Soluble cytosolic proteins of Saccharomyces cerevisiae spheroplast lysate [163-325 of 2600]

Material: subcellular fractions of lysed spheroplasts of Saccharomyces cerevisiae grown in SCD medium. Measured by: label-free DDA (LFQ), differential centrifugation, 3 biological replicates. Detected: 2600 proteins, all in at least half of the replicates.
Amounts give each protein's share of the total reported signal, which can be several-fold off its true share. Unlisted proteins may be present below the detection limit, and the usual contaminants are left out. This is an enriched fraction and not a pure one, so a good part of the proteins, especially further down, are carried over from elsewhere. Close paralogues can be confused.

GUA1 (GMP synthase [glutamine-hydrolyzing]): 0.12%, known location: cytoplasm and cytosol; VAS1 (Valine--tRNA ligase, mitochondrial): 0.12%, known location: cytoplasm and mitochondrion; SUP35 (Eukaryotic peptide chain release factor GTP-binding subunit): 0.12%, known location: cytoplasm; DED81 (Asparagine--tRNA ligase, cytoplasmic): 0.11%, known location: cytoplasm and cytosol; RPL37A (Large ribosomal subunit protein eL37A): 0.11%, known location: cytoplasm; COF1 (Cofilin): 0.11%, known location: cytoplasm and cytoskeleton; CPR7 (Peptidyl-prolyl cis-trans isomerase CYP7): 0.11%; CPA2 (Carbamoyl phosphate synthase arginine-specific large chain): 0.11%, known location: cytoplasm; CYS3 (Cystathionine gamma-lyase): 0.11%, known location: cytoplasm; APA1 (Protein APA1): 0.11%, known location: cytoplasm and nucleus; ASN2 (Asparagine synthetase [glutamine-hydrolyzing] 2): 0.11%; ERG20 (Farnesyl pyrophosphate synthase): 0.11%.
TCP1 (T-complex protein 1 subunit alpha): 0.11%, known location: cytoplasm; LEU1 (3-isopropylmalate dehydratase): 0.1%; ACS2 (Acetyl-coenzyme A synthetase 2): 0.1%, known location: cytoplasm and nucleus; DPS1 (Aspartate--tRNA ligase, cytoplasmic): 0.1%, known location: cytoplasm; RPL24A (Large ribosomal subunit protein eL24A): 0.1%, known location: cytoplasm; ZEO1 (Protein ZEO1): 0.1%, known location: cell membrane; ABP1 (Actin-binding protein): 0.1%, known location: cytoplasm and cytoskeleton; ASN1 (Asparagine synthetase [glutamine-hydrolyzing] 1): 0.099%; TIF3 (Eukaryotic translation initiation factor 4B): 0.099%; SSZ1 (Ribosome-associated complex subunit SSZ1): 0.099%, known location: cytoplasm; SHM2 (Serine hydroxymethyltransferase, cytosolic): 0.098%, known location: cytoplasm; GRS1 (Glycine--tRNA ligase 1, mitochondrial): 0.098%, known location: cytoplasm and mitochondrion.
TKL2 (Transketolase 2): 0.097%; FPR1 (FK506-binding protein 1): 0.097%, known location: cytoplasm and mitochondrion; STI1 (Heat shock protein STI1): 0.096%, known location: cytoplasm; RPL21B (Large ribosomal subunit protein eL21B): 0.096%, known location: cytoplasm; ALA1 (Alanine--tRNA ligase, mitochondrial): 0.096%, known location: cytoplasm and mitochondrion; IMD4 (Inosine-5'-monophosphate dehydrogenase 4): 0.096%, known location: cytoplasm; PAB1 (Polyadenylate-binding protein, cytoplasmic and nuclear): 0.095%, known location: cytoplasm and nucleus; TRR1 (Thioredoxin reductase 1): 0.094%, known location: cytoplasm and mitochondrion; ARO3 (Phospho-2-dehydro-3-deoxyheptonate aldolase, phenylalanine-inhibited): 0.094%; PFK1 (ATP-dependent 6-phosphofructokinase subunit alpha): 0.094%, known location: cytoplasm and mitochondrion; HGH1 (Protein HGH1): 0.093%; SRP21 (Signal recognition particle subunit SRP21): 0.092%, known location: cytoplasm and nucleus.
SUI1 (Eukaryotic translation initiation factor eIF-1): 0.092%; RPL8A (Large ribosomal subunit protein eL8A): 0.092%, known location: cytoplasm; THS1 (Threonine--tRNA ligase, cytoplasmic): 0.092%, known location: cytoplasm; PFK2 (ATP-dependent 6-phosphofructokinase subunit beta): 0.091%, known location: cytoplasm and mitochondrion; ADK1 (Adenylate kinase): 0.091%, known location: cytoplasm and cytosol; ARC1 (tRNA-aminoacylation cofactor ARC1): 0.089%, known location: cytoplasm; SUI2 (Eukaryotic translation initiation factor 2 subunit alpha): 0.088%, known location: cytoplasm and cytosol; ILS1 (Isoleucine--tRNA ligase, cytoplasmic): 0.087%, known location: cytoplasm; ERG10 (Acetyl-CoA acetyltransferase): 0.086%, known location: cytoplasm and cytosol; GUK1 (Guanylate kinase): 0.086%; MRT4 (Ribosome assembly factor MRT4): 0.086%, known location: nucleus and nucleolus; CDC60 (Leucine--tRNA ligase, cytoplasmic): 0.086%, known location: cytoplasm.
YRB1 (Ran-specific GTPase-activating protein 1): 0.085%, known location: cytoplasm and nucleus; IME4 (N(6)-adenosine-methyltransferase IME4): 0.085%, known location: cytoplasm and nucleus; THR4 (Threonine synthase): 0.085%; OYE2 (NADPH dehydrogenase 2): 0.085%, known location: cytoplasm and nucleus; FRS2 (Phenylalanine--tRNA ligase alpha subunit): 0.083%, known location: cytoplasm; YMR226C (NADP-dependent 3-hydroxy acid dehydrogenase): 0.083%, known location: cytoplasm and nucleus; DLD3 (D-2-hydroxyglutarate--pyruvate transhydrogenase DLD3): 0.08%, known location: cytoplasm; APT1 (Adenine phosphoribosyltransferase 1): 0.075%, known location: cytoplasm and nucleus; PYC2 (Pyruvate carboxylase 2): 0.075%, known location: cytoplasm; GCD11 (Eukaryotic translation initiation factor 2 subunit gamma): 0.074%, known location: cytoplasm and cytosol; YDR341C (Arginine--tRNA ligase, cytoplasmic): 0.074%, known location: cytoplasm and cytosol; TY1B-PR1 (Transposon Ty1-PR1 Gag-Pol polyprotein): 0.074%, known location: cytoplasm and nucleus.
CPA1 (Carbamoyl phosphate synthase arginine-specific small chain): 0.073%, known location: cytoplasm; SPE3 (Spermidine synthase SPE3): 0.073%; ARF1 (ADP-ribosylation factor 1): 0.073%, known location: Golgi; HHF1 (Histone H4): 0.071%, known location: nucleus and chromosome; FRS1 (Phenylalanine--tRNA ligase beta subunit): 0.071%, known location: cytoplasm; GLY1 (Low specificity L-threonine aldolase): 0.07%; RNR4 (Ribonucleoside-diphosphate reductase small chain 2): 0.07%, known location: nucleus; PRO3 (Pyrroline-5-carboxylate reductase): 0.069%; KAP123 (Importin subunit beta-4): 0.069%, known location: cytoplasm and nucleus; ARO8 (Aromatic/aminoadipate aminotransferase 1): 0.069%, known location: cytoplasm; LYS21 (Homocitrate synthase, mitochondrial): 0.069%, known location: mitochondrion; AAT2 (Aspartate aminotransferase, cytoplasmic): 0.069%, known location: cytoplasm and peroxisome.
BMH2 (Protein BMH2): 0.068%, known location: cytoplasm and nucleus; PRO2 (Gamma-glutamyl phosphate reductase): 0.068%; CAB1 (Pantothenate kinase CAB1): 0.068%, known location: cytoplasm and nucleus; RLI1 (Translation initiation factor RLI1): 0.068%, known location: cytoplasm and nucleus; HIS1 (ATP phosphoribosyltransferase): 0.068%, known location: cytoplasm; PEX25 (Peroxisomal membrane protein PEX25): 0.067%, known location: peroxisome; ACB1 (Acyl-CoA-binding protein): 0.067%; UBC4 (Ubiquitin-conjugating enzyme E2 4): 0.067%; YHR020W (Putative proline--tRNA ligase YHR020W): 0.066%; RNR2 (Ribonucleoside-diphosphate reductase small chain 1): 0.066%, known location: nucleus; CAM1 (Elongation factor 1-gamma 1): 0.066%, known location: cytoplasm and nucleus; HTB2 (Histone H2B.2): 0.065%, known location: nucleus and chromosome.
CDC33 (Eukaryotic translation initiation factor 4E): 0.065%, known location: cytoplasm and nucleus; URA5 (Orotate phosphoribosyltransferase 1): 0.064%; RNA1 (Ran GTPase-activating protein 1): 0.064%, known location: cytoplasm; TIF34 (Eukaryotic translation initiation factor 3 subunit I): 0.064%, known location: cytoplasm; MET17 (Homocysteine/cysteine synthase): 0.064%, known location: cytoplasm; HIS4 (Histidine biosynthesis trifunctional protein): 0.063%; LIA1 (Deoxyhypusine hydroxylase): 0.063%, known location: cytoplasm and nucleus; URA2 (Multifunctional protein URA2): 0.062%, known location: cytoplasm; MFT1 (THO complex subunit MFT1): 0.062%, known location: nucleus; GLN1 (Glutamine synthetase): 0.061%, known location: cytoplasm; URA1 (Dihydroorotate dehydrogenase (fumarate)): 0.059%, known location: cytoplasm; TRP5 (Tryptophan synthase): 0.059%.
RPL37B (Large ribosomal subunit protein eL37B): 0.058%, known location: cytoplasm; TRM3 (tRNA (guanosine(18)-2'-O)-methyltransferase): 0.058%, known location: cytoplasm; AIM7 (Protein AIM7): 0.058%, known location: cytoplasm and nucleus; ARP3 (Actin-related protein 3): 0.057%, known location: cytoplasm and cytoskeleton; SRO9 (RNA-binding protein SRO9): 0.057%, known location: cytoplasm; TPM1 (Tropomyosin-1): 0.057%, known location: cytoplasm and cytoskeleton; RPS21A (Small ribosomal subunit protein eS21A): 0.057%, known location: cytoplasm; NSR1 (Nuclear localization sequence-binding protein): 0.057%, known location: nucleus and nucleolus; MBF1 (Multiprotein-bridging factor 1): 0.057%, known location: cytoplasm and nucleus; MVD1 (Diphosphomevalonate decarboxylase): 0.056%; TIF6 (Eukaryotic translation initiation factor 6): 0.055%, known location: cytoplasm and nucleus; HTS1 (Histidine--tRNA ligase, mitochondrial): 0.055%, known location: cytoplasm and mitochondrion.
YDJ1 (Mitochondrial protein import protein MAS5): 0.055%, known location: cytoplasm and perinuclear region; VMA4 (V-type proton ATPase subunit E): 0.054%, known location: vacuole; SSD1 (Protein SSD1): 0.054%; SBA1 (Co-chaperone protein SBA1): 0.053%; PYP1 (Polyol phosphate phosphatase PYP1): 0.053%, known location: cytoplasm and nucleus; DUG1 (Cys-Gly metallodipeptidase DUG1): 0.052%, known location: cytoplasm and mitochondrion; URA3 (Orotidine 5'-phosphate decarboxylase): 0.052%; VMA7 (V-type proton ATPase subunit F): 0.052%, known location: vacuole; RBG1 (Ribosome-interacting GTPase 1): 0.051%, known location: cytoplasm; MET5 (Sulfite reductase [NADPH] subunit beta): 0.051%, known location: cytoplasm; PMI40 (Mannose-6-phosphate isomerase): 0.051%, known location: cytoplasm; CPR6 (Peptidyl-prolyl cis-trans isomerase CPR6): 0.05%, known location: cytoplasm.
DED1 (ATP-dependent RNA helicase DED1): 0.05%, known location: cytoplasm; GPD2 (Glycerol-3-phosphate dehydrogenase [NAD(+)] 2, mitochondrial): 0.05%, known location: cytoplasm and mitochondrion; LRG1 (Rho-GTPase-activating protein LRG1): 0.05%, known location: cytoplasm and bud; ZUO1 (Zuotin): 0.05%, known location: cytoplasm; FPR3 (Peptidyl-prolyl cis-trans isomerase): 0.049%, known location: nucleus and nucleolus; YPR1 (Aldehyde reductase YPR1): 0.049%, known location: cytoplasm; SUI3 (Eukaryotic translation initiation factor 2 subunit beta): 0.049%, known location: cytoplasm and cytosol; SSN3 (Meiotic mRNA stability protein kinase SSN3): 0.049%, known location: nucleus; BLM10 (Proteasome activator BLM10): 0.048%, known location: nucleus and cytoplasm; ADE6 (Phosphoribosylformylglycinamidine synthase): 0.047%, known location: cytoplasm; ARO1 (Pentafunctional AROM polypeptide): 0.047%, known location: cytoplasm; CCT5 (T-complex protein 1 subunit epsilon): 0.047%, known location: cytoplasm.
GLT1 (Glutamate synthase [NADH]): 0.047%; YMR099C (Glucose-6-phosphate 1-epimerase): 0.047%; HNT1 (Adenosine 5'-monophosphoramidase HNT1): 0.046%; SMT3 (Ubiquitin-like protein SMT3): 0.046%; TRX2 (Thioredoxin-2): 0.046%, known location: cytoplasm and Golgi; MES1 (Methionine--tRNA ligase, cytoplasmic): 0.046%, known location: cytoplasm; NIP1 (Eukaryotic translation initiation factor 3 subunit C): 0.045%, known location: cytoplasm; SER1 (Phosphoserine aminotransferase): 0.045%; THR1 (Homoserine kinase): 0.045%; RPE1 (Ribulose-phosphate 3-epimerase): 0.044%, known location: cytoplasm; TRP3 (Multifunctional tryptophan biosynthesis protein): 0.044%; ADE57 (Bifunctional purine biosynthetic protein ADE5,7): 0.044%, known location: cytoplasm.
RPG1 (Eukaryotic translation initiation factor 3 subunit A): 0.044%, known location: cytoplasm; HSP82 (ATP-dependent molecular chaperone HSP82): 0.044%, known location: cytoplasm; NOP56 (Nucleolar protein 56): 0.044%, known location: nucleus and nucleolus; GLN4 (Glutamine--tRNA ligase): 0.043%; ARB1 (ABC transporter ATP-binding protein ARB1): 0.043%, known location: cytoplasm and nucleus; NOP1 (rRNA 2'-O-methyltransferase fibrillarin): 0.043%, known location: nucleus and nucleolus; TIF11 (Eukaryotic translation initiation factor 1A): 0.043%; VMA5 (V-type proton ATPase subunit C): 0.042%, known location: vacuole; CDC48 (Cell division control protein 48): 0.042%, known location: microsome and endoplasmic reticulum; CPR3 (Peptidyl-prolyl cis-trans isomerase C, mitochondrial): 0.042%, known location: mitochondrion; RIB4 (6,7-dimethyl-8-ribityllumazine synthase): 0.042%, known location: mitochondrion; HRI1 (Protein HRI1): 0.041%, known location: cytoplasm and nucleus.
RPL31B (Large ribosomal subunit protein eL31B): 0.041%, known location: cytoplasm; ARG3 (Ornithine carbamoyltransferase): 0.041%, known location: cytoplasm; CCT2 (T-complex protein 1 subunit beta): 0.041%, known location: cytoplasm; TIF5 (Eukaryotic translation initiation factor 5): 0.04%; TYS1 (Tyrosine--tRNA ligase, cytoplasmic): 0.04%, known location: cytoplasm and nucleus; ERG8 (Phosphomevalonate kinase): 0.04%, known location: cytoplasm; GVP36 (Protein GVP36): 0.04%, known location: Golgi.